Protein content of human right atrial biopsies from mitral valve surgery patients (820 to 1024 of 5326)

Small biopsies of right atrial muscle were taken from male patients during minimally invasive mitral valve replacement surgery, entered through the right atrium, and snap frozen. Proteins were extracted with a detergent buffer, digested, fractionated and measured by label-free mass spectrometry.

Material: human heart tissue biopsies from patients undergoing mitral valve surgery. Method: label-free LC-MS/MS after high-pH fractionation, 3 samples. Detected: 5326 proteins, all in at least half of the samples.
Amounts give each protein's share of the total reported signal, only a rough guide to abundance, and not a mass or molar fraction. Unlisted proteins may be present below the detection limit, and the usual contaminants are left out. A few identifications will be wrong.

gene_name	description	amount (%)
DNPEP	Aspartyl aminopeptidase	0.014
RTRAF	RNA transcription, translation and transport factor protein	0.014
AOC3	Amine oxidase [copper-containing] 3	0.014
SOD3	Extracellular superoxide dismutase [Cu-Zn]	0.014
AC233755.2		0.014
FBLN5	Fibulin-5	0.014
RPS19	Small ribosomal subunit protein eS19	0.014
LGALS3BP	Galectin-3-binding protein	0.014
PALM2AKAP2	PALM2-AKAP2 fusion protein	0.014
RRBP1	Ribosome-binding protein 1	0.014
RPLP0	Large ribosomal subunit protein uL10	0.014
MATR3	matrin 3	0.014
HP1BP3	Heterochromatin protein 1-binding protein 3	0.014
LAMB1	Laminin subunit beta-1	0.014
SUOX	Sulfite oxidase, mitochondrial	0.014
ARHGDIB	Rho GDP-dissociation inhibitor 2	0.014
SARS1	Serine--tRNA ligase, cytoplasmic	0.014
AP2B1	AP-2 complex subunit beta	0.014
CTNNB1	Catenin beta-1	0.014
DTNA	Dystrobrevin alpha	0.014
MYPN	Myopalladin	0.014
NDRG2	Protein NDRG2	0.014
DCTN1	dynactin 1	0.014
CD34	Hematopoietic progenitor cell antigen CD34	0.014
ILVBL	2-hydroxyacyl-CoA lyase 2	0.014
AGK	acylglycerol kinase	0.014
GLRX	Glutaredoxin-1	0.014
SERPIND1	Heparin cofactor 2	0.014
VAT1	Synaptic vesicle membrane protein VAT-1 homolog	0.014
HEBP2	Heme-binding protein 2	0.014
NIT2	Omega-amidase NIT2	0.014
RPL18	Large ribosomal subunit protein eL18	0.013
APRT	Adenine phosphoribosyltransferase	0.013
ACTA2	actin, alpha 2, smooth muscle, aorta	0.013
ANXA3	Annexin A3	0.013
TMLHE	Trimethyllysine dioxygenase, mitochondrial	0.013
NAP1L1	Nucleosome assembly protein 1-like 1	0.013
AARS1	Alanine--tRNA ligase, cytoplasmic	0.013
PMPCB	Mitochondrial-processing peptidase subunit beta	0.013
FKBP3	Peptidyl-prolyl cis-trans isomerase FKBP3	0.013
SRI	Sorcin	0.013
ATP6V1A	V-type proton ATPase catalytic subunit A	0.013
ADSS1	Adenylosuccinate synthetase isozyme 1	0.013
VWF	von Willebrand factor	0.013
PA2G4	Proliferation-associated protein 2G4	0.013
MECR	Enoyl-[acyl-carrier-protein] reductase, mitochondrial	0.013
SSBP1	Single-stranded DNA-binding protein, mitochondrial	0.013
TACO1	Translational activator of cytochrome c oxidase 1	0.013
KARS1	Lysine--tRNA ligase	0.013
C5	Complement C5	0.013
UBE2L3	Ubiquitin-conjugating enzyme E2 L3	0.013
AMT	Aminomethyltransferase, mitochondrial	0.013
NFS1	Cysteine desulfurase	0.013
HNRNPH1	Heterogeneous nuclear ribonucleoprotein H	0.013
HSD17B8	(3R)-3-hydroxyacyl-CoA dehydrogenase	0.013
MYH14	myosin, heavy chain 14, non-muscle	0.013
DNM2	Dynamin-2	0.013
KANK2	KN motif and ankyrin repeat domain-containing protein 2	0.013
ATAD3A	ATPase family AAA domain-containing protein 3A	0.013
PPP1R7	Protein phosphatase 1 regulatory subunit 7	0.013
ARPC1A	Actin-related protein 2/3 complex subunit 1A	0.013
PSME2	Proteasome activator complex subunit 2	0.013
FUNDC2	FUN14 domain-containing protein 2	0.013
STOML2	Stomatin-like protein 2, mitochondrial	0.013
NAP1L4	Nucleosome assembly protein 1-like 4	0.012
ILF3	interleukin enhancer binding factor 3, 90kDa	0.012
PTGDS	Prostaglandin-H2 D-isomerase	0.012
USO1	General vesicular transport factor p115	0.012
COX17	Cytochrome c oxidase copper chaperone	0.012
RAB21	Ras-related protein Rab-21	0.012
DNAJA2	DnaJ homolog subfamily A member 2	0.012
COPA	Coatomer subunit alpha	0.012
ACAA1	3-ketoacyl-CoA thiolase, peroxisomal	0.012
AC141272.1		0.012
NIPSNAP3A	Protein NipSnap homolog 3A	0.012
RPS4X	Small ribosomal subunit protein eS4, X isoform	0.012
RMDN1	Regulator of microtubule dynamics protein 1	0.012
LRPAP1	low density lipoprotein receptor-related protein associated protein 1	0.012
GPT	Alanine aminotransferase 1	0.012
PCBP2	Poly(rC)-binding protein 2	0.012
PREP	prolyl endopeptidase	0.012
TXNDC5	Thioredoxin domain-containing protein 5	0.012
SERPINB1	Leukocyte elastase inhibitor	0.012
ADH1C	Alcohol dehydrogenase 1C	0.012
PSMB2	Proteasome subunit beta type-2	0.012
TFAM	Transcription factor A, mitochondrial	0.012
FAHD1	Oxaloacetate tautomerase FAHD1, mitochondrial	0.012
C6	Complement component C6	0.012
RPS20	Small ribosomal subunit protein uS10	0.012
ABI3BP	Target of Nesh-SH3	0.012
MFAP5	Microfibrillar-associated protein 5	0.012
F13A1	Coagulation factor XIII A chain	0.012
DARS2	aspartyl-tRNA synthetase 2, mitochondrial	0.012
CAPN2	Calpain-2 catalytic subunit	0.012
BSG	Basigin	0.012
PTGES3	prostaglandin E synthase 3 (cytosolic)	0.012
NEXN	Nexilin	0.012
TWF2	Twinfilin-2	0.012
EPHX1	Epoxide hydrolase 1	0.012
RAD23B	UV excision repair protein RAD23 homolog B	0.012
CALU	Calumenin	0.012
UTRN	Utrophin	0.012
GSS	glutathione synthetase	0.012
AC139530.2	Mitochondrial dicarboxylate carrier	0.012
PSMB1	Proteasome subunit beta type-1	0.012
L2HGDH	L-2-hydroxyglutarate dehydrogenase, mitochondrial	0.012
RPL14	Large ribosomal subunit protein eL14	0.012
PCYOX1	Prenylcysteine oxidase 1	0.012
ADD3	Gamma-adducin	0.012
CCDC141	coiled-coil domain containing 141	0.011
PURA	Transcriptional activator protein Pur-alpha	0.011
MTAP	methylthioadenosine phosphorylase	0.011
CLTB	Clathrin light chain B	0.011
RIDA	2-iminobutanoate/2-iminopropanoate deaminase	0.011
QARS1	Glutamine--tRNA ligase	0.011
MAPK1	Mitogen-activated protein kinase 1	0.011
STRAP	Serine-threonine kinase receptor-associated protein	0.011
ANP32A	Acidic leucine-rich nuclear phosphoprotein 32 family member A	0.011
ELOC	Elongin-C	0.011
TOM1L2	TOM1-like protein 2	0.011
RBP4	Retinol-binding protein 4	0.011
SHMT2	Serine hydroxymethyltransferase, mitochondrial	0.011
NHLRC2	NHL repeat-containing protein 2	0.011
PPA1	Inorganic pyrophosphatase	0.011
PTGR1	Prostaglandin reductase 1	0.011
RARS1	Arginine--tRNA ligase, cytoplasmic	0.011
RPL27	Large ribosomal subunit protein eL27	0.011
SYT1	Synaptotagmin-1	0.011
TPP1	Tripeptidyl-peptidase 1	0.011
GRPEL1	GrpE protein homolog 1, mitochondrial	0.011
CLEC3B	Tetranectin	0.011
RAB11B/RAB11A	Ras-related protein Rab-11B	0.011
PTER	N-acetyltaurine hydrolase	0.011
ME3	NADP-dependent malic enzyme, mitochondrial	0.011
NRAP	nebulin-related anchoring protein	0.011
ARL6IP5	PRA1 family protein 3	0.011
PAFAH1B1	Platelet-activating factor acetylhydrolase IB subunit beta	0.011
LRP1	Prolow-density lipoprotein receptor-related protein 1	0.011
RPL12	Large ribosomal subunit protein uL11	0.011
PPP5C	Serine/threonine-protein phosphatase 5	0.011
RTN4IP1	NAD(P)H oxidoreductase RTN4IP1, mitochondrial	0.011
PRDX4	Peroxiredoxin-4	0.011
SLC25A24	Mitochondrial adenyl nucleotide antiporter SLC25A24	0.011
SERPINF2	Alpha-2-antiplasmin	0.011
RPL30	Large ribosomal subunit protein eL30	0.011
NAPA	Alpha-soluble NSF attachment protein	0.011
NUCB1	Nucleobindin-1	0.011
TXNL1	Thioredoxin-like protein 1	0.011
DDOST	Dolichyl-diphosphooligosaccharide--protein glycosyltransferase 48 kDa subunit	0.011
GARS1	Glycine--tRNA ligase	0.011
HSPB3	Heat shock protein beta-3	0.011
SCP2	Sterol carrier protein 2	0.011
MTCH2	Mitochondrial carrier homolog 2	0.011
EMILIN1	EMILIN-1	0.011
FLOT2	Flotillin-2	0.011
PTPN11	Tyrosine-protein phosphatase non-receptor type 11	0.011
ALAD	Delta-aminolevulinic acid dehydratase	0.011
APOBEC2	C->U-editing enzyme APOBEC-2	0.011
TPP2	Tripeptidyl-peptidase 2	0.011
NUTF2	Nuclear transport factor 2	0.011
MCU	Calcium uniporter protein, mitochondrial	0.011
MAP1A	Microtubule-associated protein 1A	0.01
RPL13	Large ribosomal subunit protein eL13	0.01
DPP7	Dipeptidyl peptidase 2	0.01
SBDS	Ribosome maturation protein SBDS	0.01
RPL13A	Large ribosomal subunit protein uL13	0.01
APOC3	Apolipoprotein C-III	0.01
PPP2CB	Serine/threonine-protein phosphatase 2A catalytic subunit beta isoform	0.01
MRPS22	Small ribosomal subunit protein mS22	0.01
TNNI1	Troponin I, slow skeletal muscle	0.01
ZYX	Zyxin	0.01
GLS	Glutaminase kidney isoform, mitochondrial	0.01
NIPSNAP3B	Protein NipSnap homolog 3B	0.01
TMED10	Transmembrane emp24 domain-containing protein 10	0.01
OPLAH	5-oxoprolinase	0.01
FYCO1	FYVE and coiled-coil domain-containing protein 1	0.01
RPS5	Small ribosomal subunit protein uS7	0.01
ACYP2	Acylphosphatase-2	0.01
COA3	Cytochrome c oxidase assembly factor 3 homolog, mitochondrial	0.01
SEPTIN9	Septin-9	0.01
PSMB7	Proteasome subunit beta type-7	0.01
SGCA	Alpha-sarcoglycan	0.01
AGT	Angiotensinogen	0.01
ABLIM1	actin binding LIM protein 1	0.01
GPD2	Glycerol-3-phosphate dehydrogenase, mitochondrial	0.01
HDHD5	Haloacid dehalogenase-like hydrolase domain-containing 5	0.01
COX7A2	cytochrome c oxidase subunit VIIa polypeptide 2 (liver)	0.01
OTUB1	Ubiquitin thioesterase OTUB1	0.01
TIMM44	Mitochondrial import inner membrane translocase subunit TIM44	0.01
ACOT1	Acyl-coenzyme A thioesterase 1	0.01
SEC22B	Vesicle-trafficking protein SEC22b	0.01
MPC1	Mitochondrial pyruvate carrier 1	0.01
NHERF1	Na(+)/H(+) exchange regulatory cofactor NHE-RF1	0.01
EML2	Echinoderm microtubule-associated protein-like 2	0.01
PLPBP	Pyridoxal phosphate homeostasis protein	0.01
GFM1	Elongation factor G, mitochondrial	0.01
PSMB5	Proteasome subunit beta type-5	0.01
RBMX	RNA-binding motif protein, X chromosome	0.0099
GNAS	Guanine nucleotide-binding protein G(s) subunit alpha isoforms XLas	0.0099
CORO1C	Coronin-1C	0.0099
TPSB2/TPSAB1	Tryptase beta-2	0.0099
MSRB2	Methionine-R-sulfoxide reductase B2, mitochondrial	0.0099
GNG12	Guanine nucleotide-binding protein G(I)/G(S)/G(O) subunit gamma-12	0.0099
VBP1	Prefoldin subunit 3	0.0098
RAC1/RAC3	Ras-related C3 botulinum toxin substrate 1	0.0098